Title: EME1 Structure-specific endonuclease subunit EME1 in Homo sapiens

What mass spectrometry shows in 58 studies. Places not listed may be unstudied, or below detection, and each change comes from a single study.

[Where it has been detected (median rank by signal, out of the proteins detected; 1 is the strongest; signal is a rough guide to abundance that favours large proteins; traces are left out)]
- NT2-D1 cells [rank 480 of 4800 (1 study)]
- lymphoma cell lines [rank 3200 of 9100 (1 study)]
- T-ALL cells [rank 3200 of 7500 (1 study)]
- SEM cells [rank 3700 of 8100 (1 study)]
- A375 cells [rank 3700 of 7900 (2 studies, 1200 to 6200)]
- SK-N-BE(2) cells (Homo sapiens with Human alphaherpesvirus 3) [rank 3700 of 5600 (1 study)]
- hESC-derived organoids [rank 4400 of 7200 (1 study)]
- OPM-2 cells [rank 4800 of 8100 (1 study)]
- U2OS cells [rank 5100 of 8700 (1 study)]
- LP-1 cells [rank 4900 of 8100 (1 study)]
- SNU-423 cells [rank 4500 of 6600 (1 study)]
- A549 cells (Homo sapiens with Influenza A virus) [rank 5200 of 8600 (1 study)]
- Hep3B2.1-7 cells [rank 4600 of 6600 (1 study)]
- D283 Med cells [rank 5600 of 9600 (1 study)]
- HEK293T cells [rank 5400 of 8500 (7 studies, 4200 to 6600)]
- HEK293 cells [rank 5600 of 9000 (3 studies, 4300 to 6200)]
- 1321N1 cells [rank 6300 of 11000 (1 study)]
- HT-1080 cells [rank 5800 of 8900 (1 study)]
- Flp-In T-REx 293 cells [rank 5700 of 8300 (1 study)]
- Jurkat cells [rank 5800 of 8400 (3 studies, 4800 to 6200)]
- Huh7 cells [rank 6100 of 9100 (2 studies, 4900 to 7400)]
- induced pluripotent stem cells [rank 6500 of 9600 (1 study)]
- embryoid bodies [rank 6500 of 9500 (1 study)]
- HCT116 cells [rank 7400 of 11000 (1 study)]
- LS180 cells [rank 7500 of 11000 (1 study)]

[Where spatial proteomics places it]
- nucleus [NCI-H1568 cells, NCI-H1975 cells, NCI-H2009 cells, NCI-H727 cells, Flp-In 293 cells, HEK293 cells]
- high-density nucleosol, including ribosome [HCC827 cells, MCF7 cells, NCI-H322 cells, U251 cells]

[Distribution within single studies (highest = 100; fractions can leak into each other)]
- fractions of HEK293T cells: REEP5-positive ER membrane vesicles 100, microsomes 34, whole 26

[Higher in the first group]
- EBV infection (4 days) vs uninfected — primary B cells isolated from human peripheral blood and cultured — 4.4x (n=3)
- EBV infection (7 days) vs uninfected — primary B cells isolated from human peripheral blood and cultured — 4.8x (n=3)
- EBV infection (14 days) vs uninfected — primary B cells isolated from human peripheral blood and cultured — 4.4x (n=3)
- EBV infection (28 days) vs uninfected — primary B cells isolated from human peripheral blood and cultured — 5x (n=3)
- day 7 of differentiation vs day 0 iPSCs — human Ff-I01 iPSCs differentiated into hepatocyte-like cells in 2D culture — 1.6x (n=3)
- squamous cell carcinoma vs adenocarcinoma — early-stage non-small cell lung cancer tumours — 1.4x (n=32)
- large cell neuroendocrine carcinoma vs adenocarcinoma — early-stage non-small cell lung cancer tumours — 1.5x (n=10)
- H2O2 (20 min) vs untreated — chromatin fraction of human U2OS cells — 1.7x (n=4)

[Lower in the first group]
- gemcitabine (20 nM, 24 h) vs untreated — human A375 melanoma cells — 1.6x (n=3)
- vemurafenib (24 h) vs untreated — human A375 melanoma cells — 1.8x (n=3)
- covalent PIN1 inhibitor CL41 vs DMSO — cultured human cells — 1.3x (n=2)
- MG132 vs DMSO in cysteine-free medium — human HEK293T cells — 1.6x (n=4)
- replicative senescent vs proliferative, both ATP-supplemented — NP-40-insoluble fraction of human IMR90 lung fibroblasts — 2.9x (n=4)
- Inflachromene (5 days) vs untreated — proliferative early-passage human IMR90 lung fibroblasts — quantified only in untreated (n=3)
- DMAG-17 (3 days) vs untreated — proliferative early-passage human IMR90 lung fibroblasts — 2.2x (n=3)
- serum starvation (0.01% FBS, 1 day) vs complete medium — proliferative early-passage human IMR90 lung fibroblasts — quantified only in untreated (n=3)
- hydrogen peroxide (2 h, lysed 24 h later) vs untreated — proliferative early-passage human IMR90 lung fibroblasts — 2x (n=3)
- replicative senescence vs proliferative cells — human IMR90 lung fibroblasts — 1.8x (n=4)
- replicative senescence vs proliferative — human IMR90 lung fibroblasts — 1.7x (n=4)
- Ngn2-induced neurons (18 days) vs hiPSCs — human hiPSC-derived Ngn2-induced neurons vs human hiPSCs — 8.3x (n=2)
- day 7 of neuronal induction vs undifferentiated iPSCs — human iPSC-derived cells carrying doxycycline-inducible NGN2, cultured feeder-free — 3.2x (n=3)
- day 14 of neuronal induction vs undifferentiated iPSCs — human iPSC-derived cells carrying doxycycline-inducible NGN2, cultured feeder-free — 2.3x (n=3)
- day 21 of differentiation vs day 0 iPSCs — human Ff-I01 iPSCs differentiated into hepatocyte-like cells in 2D culture — 2.5x (n=3)
- CDS2 knockout vs control sgRNA — human K562 leukemia cells — 1.8x (n=4)
- doxycycline-induced CDS2 knockout vs DMSO vehicle — human OMM2.5 uveal melanoma cells expressing Cas9 with a doxycycline-inducible CDS2 sgRNA — 1.4x (n=3)
- RMC-7977 (168 h) vs DMSO — human PANC-1 pancreatic cancer cells — 2.3x (n=3)
- sotorasib (5 days) vs DMSO — human pancreatic ductal adenocarcinoma cells — 1.6x (n=3)

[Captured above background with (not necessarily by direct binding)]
- PLK1-3HA pull-down vs control pull-down — anti-HA pull-downs from human cultured cells arrested in mitosis with nocodazole and treated with BI-2536 — 15x (n=6)
- BirA*-ARGLU1 pull-down vs BirA* alone, both vehicle-treated — BioID streptavidin pull-downs of BirA*-ARGLU1 from human Flp-In T-REx 293 cells vs streptavidin pull-downs of BirA* control from human Flp-In T-REx 293 cells — 67x (n=2)
- E326K GCase pull-down vs empty vector control — anti-FLAG pull-downs from human Flp-In T-REx HEK293 cells inducibly expressing V5-FLAG-tagged GCase or empty vector — 4.7x (n=2)
- HA-AURORA A pull-down vs empty vector control — anti-HA immunoprecipitates from thymidine-synchronized S-phase human MV4-11 cells — quantified only in AURKA bait (n=2)
- TurboID-TRIM52 pull-down vs TurboID-EGFP pull-down, both untreated — streptavidin pull-downs of biotinylated proteins from human RKO cells expressing TurboID-TRIM52 vs streptavidin pull-downs of biotinylated proteins from human RKO cells expressing TurboID-EGFP — quantified only in TRIM52 untreated (n=3)
- TurboID-TRIM52 pull-down vs TurboID-EGFP pull-down, both with epoxomicin — streptavidin pull-downs of biotinylated proteins from human RKO cells expressing TurboID-TRIM52 vs streptavidin pull-downs of biotinylated proteins from human RKO cells expressing TurboID-EGFP — quantified only in TRIM52 epoxomicin (n=3)
- TurboID-Δ133p53β pull-down vs TurboID alone — streptavidin pull-downs from human U2OS Flp-In T-REx cells expressing TurboID fusions, induced with tetracycline for 24 h — quantified only in Δ133p53β (n=3)

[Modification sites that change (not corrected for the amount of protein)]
- S111 phosphorylation (Q96AY2): DYRK1A(WT)-SFB overexpression vs parental — human RPE-1 retinal pigment epithelial cells — 2.4x lower (n=4)
- S111 phosphorylation (Q96AY2): kinase-dead DYRK1A(K188R)-SFB vs wild-type DYRK1A-SFB overexpression — human RPE-1 retinal pigment epithelial cells — 2.2x higher (n=4)
- S111 phosphorylation (Q96AY2): MRTX1257 (24 h) vs DMSO — human SW837 colorectal cancer cells — 1.5x higher (n=4)
- S117 phosphorylation (Q96AY2): 30 min anti-IgM stimulation vs unstimulated, both with DMSO solvent — human BL-2 Burkitt lymphoma cells — 1.5x lower (n=2)
- S117 phosphorylation (Q96AY2): MRTX1257 (24 h) vs DMSO — human NCI-H358 lung cancer cells — 2.1x lower (n=4)
- S117 phosphorylation (Q96AY2): vvDD-IL2 vaccinia virus infection vs mock — human PANC-1 pancreatic carcinoma cells — 1.4x lower (n=4)
- S117 phosphorylation (Q96AY2): DYRK1B-SFB overexpression (doxycycline, 36 h) vs DYRK1B control line — human RPE1 epithelial cells — 2.5x lower (n=2)
- S15 phosphorylation (Q96AY2): MRTX1257 (72 h) vs DMSO — human SW837 colorectal cancer cells — 1.3x higher (n=4)
- S84 phosphorylation (Q96AY2): cisplatin for 24 h vs untreated, V5-CT45 cells — human OVCAR5 ovarian cancer cells — 2.6x higher (n=4)
- S85 and/or S87 phosphorylation (Q96AY2): cisplatin for 24 h vs untreated, V5-CT45 cells — human OVCAR5 ovarian cancer cells — 2.9x higher (n=4)
- T150 phosphorylation (Q96AY2): vvDD-IL2 vaccinia virus infection vs mock — human PANC-1 pancreatic carcinoma cells — 1.4x lower (n=4)
- T150 phosphorylation (Q96AY2): LB-100 (4 µM, 12 h) vs untreated — human SW-480 colorectal adenocarcinoma cells — 2.1x higher (n=4)